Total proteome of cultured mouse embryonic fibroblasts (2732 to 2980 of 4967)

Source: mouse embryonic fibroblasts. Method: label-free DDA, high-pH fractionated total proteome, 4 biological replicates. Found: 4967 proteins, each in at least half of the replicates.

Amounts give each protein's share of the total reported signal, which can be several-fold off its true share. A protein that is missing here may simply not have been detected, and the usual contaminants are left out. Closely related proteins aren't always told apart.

2732. Crot — 23 ppm
2733. Lsm14b — 23 ppm
2734. Mrpl15 — 22 ppm
2735. Lrpap1 — 22 ppm
2736. Sap30bp — 22 ppm
2737. Dhcr24 — 22 ppm
2738. Gtse1 — 22 ppm
2739. Mpst — 22 ppm
2740. Ppp1r9b — 22 ppm
2741. Nsd2 — 22 ppm
2742. Add3 — 22 ppm
2743. Arfgap3 — 22 ppm
2744. Pnpt1 — 22 ppm
2745. Exosc3 — 22 ppm
2746. Zfhx3 — 22 ppm
2747. Prrx1 — 22 ppm
2748. Inppl1 — 22 ppm
2749. Gadd45gip1 — 22 ppm
2750. Aebp1 — 22 ppm
2751. Tk1 — 22 ppm
2752. Fbxo3 — 22 ppm
2753. Fosl1 — 22 ppm
2754. Cwf19l1 — 22 ppm
2755. Pdgfrb — 22 ppm
2756. Ptk2 — 22 ppm
2757. Tmem87a — 22 ppm
2758. Vps72 — 22 ppm
2759. Fech — 22 ppm
2760. Ranbp9 — 22 ppm
2761. Nqo2 — 22 ppm
2762. Efemp2 — 22 ppm
2763. Impact — 22 ppm
2764. Gulp1 — 22 ppm
2765. Ttyh3 — 22 ppm
2766. Abhd14b — 22 ppm
2767. Afg3l1 — 22 ppm
2768. Rab4b — 22 ppm
2769. Card19 — 22 ppm
2770. Ncdn — 22 ppm
2771. Klc2 — 22 ppm
2772. Mff — 22 ppm
2773. Nr3c1 — 22 ppm
2774. Rbm7 — 22 ppm
2775. Klhl9 — 22 ppm
2776. Tut1 — 22 ppm
2777. Dmwd — 22 ppm
2778. Wdr11 — 22 ppm
2779. Fnbp1l — 22 ppm
2780. Atp6v1e1 — 22 ppm
2781. Exoc4 — 22 ppm
2782. Noc3l — 22 ppm
2783. Psme4 — 22 ppm
2784. Iws1 — 22 ppm
2785. Slc35e1 — 22 ppm
2786. Slc7a1 — 22 ppm
2787. Tmx4 — 22 ppm
2788. Mak16 — 22 ppm
2789. Ppa2 — 22 ppm
2790. Nelfb — 22 ppm
2791. Mtatp8 — 22 ppm
2792. Phip — 22 ppm
2793. Tspo — 22 ppm
2794. Hif1an — 22 ppm
2795. Fabp4 — 21 ppm
2796. Phf2 — 21 ppm
2797. Dnajc19 — 21 ppm
2798. Mgat2 — 21 ppm
2799. Q3U6N9 (UPF0488 protein C8orf33 homolog) — 21 ppm
2800. Nrp2 — 21 ppm
2801. Mtco1 — 21 ppm
2802. Sun1 — 21 ppm
2803. Ddx50 — 21 ppm
2804. Diablo — 21 ppm
2805. Atrx — 21 ppm
2806. Bcas2 — 21 ppm
2807. Arap1 — 21 ppm
2808. Stam — 21 ppm
2809. Cc2d1b — 21 ppm
2810. Papss2 — 21 ppm
2811. Gins1 — 21 ppm
2812. Aup1 — 21 ppm
2813. Ttc4 — 21 ppm
2814. Rad51 — 21 ppm
2815. Snx18 — 21 ppm
2816. P3h3 — 21 ppm
2817. Eppk1 — 21 ppm
2818. Mrpl45 — 21 ppm
2819. Pofut1 — 21 ppm
2820. Rpp38 — 21 ppm
2821. Vcam1 — 21 ppm
2822. Dst — 21 ppm
2823. Afg3l2 — 21 ppm
2824. Eefsec — 21 ppm
2825. Ak3 — 21 ppm
2826. Csnk1d — 21 ppm
2827. Prmt7 — 21 ppm
2828. Uhrf2 — 21 ppm
2829. Crabp1 — 21 ppm
2830. Stxbp3 — 21 ppm
2831. Pym1 — 21 ppm
2832. Tjap1 — 21 ppm
2833. Lonp2 — 21 ppm
2834. Trabd — 21 ppm
2835. Pdlim4 — 21 ppm
2836. Jak1 — 21 ppm
2837. Isy1 — 21 ppm
2838. Brox — 21 ppm
2839. F3 — 21 ppm
2840. Hmmr — 21 ppm
2841. Eif4enif1 — 21 ppm
2842. Dpy19l1 — 20 ppm
2843. Mzt2 — 20 ppm
2844. Washc1 — 20 ppm
2845. Slc33a1 — 20 ppm
2846. Cdca8 — 20 ppm
2847. Slc44a2 — 20 ppm
2848. Eipr1 — 20 ppm
2849. H2ac20 — 20 ppm
2850. Eps15 — 20 ppm
2851. Nsmce2 — 20 ppm
2852. Chst14 — 20 ppm
2853. Ddx28 — 20 ppm
2854. Krr1 — 20 ppm
2855. Vps36 — 20 ppm
2856. Alcam — 20 ppm
2857. Usp8 — 20 ppm
2858. Exoc2 — 20 ppm
2859. Gmppa — 20 ppm
2860. Erbin — 20 ppm
2861. Vps51 — 20 ppm
2862. Cstf2t — 20 ppm
2863. Nexn — 20 ppm
2864. Rpl34 — 20 ppm
2865. Pi4k2a — 20 ppm
2866. Timm17a — 20 ppm
2867. Znrd2 — 20 ppm
2868. Pwp1 — 20 ppm
2869. Hddc2 — 20 ppm
2870. Rab23 — 20 ppm
2871. Leo1 — 20 ppm
2872. Znf622 — 20 ppm
2873. Chaf1a — 20 ppm
2874. Ralb — 20 ppm
2875. Micu2 — 20 ppm
2876. Nosip — 20 ppm
2877. Cwc22 — 20 ppm
2878. Ece1 — 20 ppm
2879. Pald1 — 20 ppm
2880. Nif3l1 — 20 ppm
2881. Rab32 — 20 ppm
2882. Man1a2 — 20 ppm
2883. Slc25a13 — 20 ppm
2884. Adi1 — 20 ppm
2885. Rprd2 — 20 ppm
2886. Ppil4 — 20 ppm
2887. Lrrfip2 — 20 ppm
2888. Ckap2 — 20 ppm
2889. Marchf5 — 20 ppm
2890. Mecom — 20 ppm
2891. Soat1 — 20 ppm
2892. Ccnk — 20 ppm
2893. Slc5a3 — 20 ppm
2894. Pank3 — 20 ppm
2895. Hpf1 — 19 ppm
2896. Smyd2 — 19 ppm
2897. Rpia — 19 ppm
2898. Ndrg1 — 19 ppm
2899. Ess2 — 19 ppm
2900. Szrd1 — 19 ppm
2901. Cit — 19 ppm
2902. Mfsd10 — 19 ppm
2903. Triobp — 19 ppm
2904. Wbp2 — 19 ppm
2905. Nherf2 — 19 ppm
2906. Fez2 — 19 ppm
2907. Stam2 — 19 ppm
2908. Itsn1 — 19 ppm
2909. Ifrd1 — 19 ppm
2910. Smc5 — 19 ppm
2911. Gns — 19 ppm
2912. Wdr70 — 19 ppm
2913. Fto — 19 ppm
2914. Ppil3 — 19 ppm
2915. Wdfy1 — 19 ppm
2916. Pik3c3 — 19 ppm
2917. Gtf3c5 — 19 ppm
2918. Pgm3 — 19 ppm
2919. Ezh2 — 19 ppm
2920. Reps1 — 19 ppm
2921. Bod1l — 19 ppm
2922. Kif1b — 19 ppm
2923. App — 19 ppm
2924. Cux1 — 19 ppm
2925. Aldh3a2 — 19 ppm
2926. Erlin1 — 19 ppm
2927. Ccnl1 — 19 ppm
2928. Erap1 — 19 ppm
2929. Pdxk — 19 ppm
2930. Snrpf — 19 ppm
2931. Znf503 — 19 ppm
2932. Ltn1 — 19 ppm
2933. Cobll1 — 19 ppm
2934. Jup — 19 ppm
2935. Ncbp3 — 19 ppm
2936. Vamp7 — 19 ppm
2937. Cog1 — 19 ppm
2938. Aebp2 — 19 ppm
2939. Llgl1 — 19 ppm
2940. Tfam — 19 ppm
2941. Ctps2 — 19 ppm
2942. Lamtor2 — 19 ppm
2943. Wdr55 — 19 ppm
2944. Ascc2 — 19 ppm
2945. Tmed5 — 19 ppm
2946. Fhip2a — 19 ppm
2947. Tmx2 — 18 ppm
2948. Naxe — 18 ppm
2949. Rbbp6 — 18 ppm
2950. Col11a1 — 18 ppm
2951. Tom1l2 — 18 ppm
2952. Ctr9 — 18 ppm
2953. Acap2 — 18 ppm
2954. Pdpk1 — 18 ppm
2955. Tars3 — 18 ppm
2956. Gcdh — 18 ppm
2957. Il6st — 18 ppm
2958. Nid1 — 18 ppm
2959. Minpp1 — 18 ppm
2960. Arhgef12 — 18 ppm
2961. Alg9 — 18 ppm
2962. Spast — 18 ppm
2963. Cd2ap — 18 ppm
2964. Vasn — 18 ppm
2965. Pclaf — 18 ppm
2966. Pip4k2b — 18 ppm
2967. Bccip — 18 ppm
2968. Pdcd5 — 18 ppm
2969. H2-D1 — 18 ppm
2970. Nmd3 — 18 ppm
2971. Runx3 — 18 ppm
2972. Tbl1xr1 — 18 ppm
2973. Cnot4 — 18 ppm
2974. Sp1 — 18 ppm
2975. Gne — 18 ppm
2976. Uri1 — 18 ppm
2977. Qtrt2 — 18 ppm
2978. Rala — 18 ppm
2979. Aars2 — 18 ppm
2980. Hibch — 18 ppm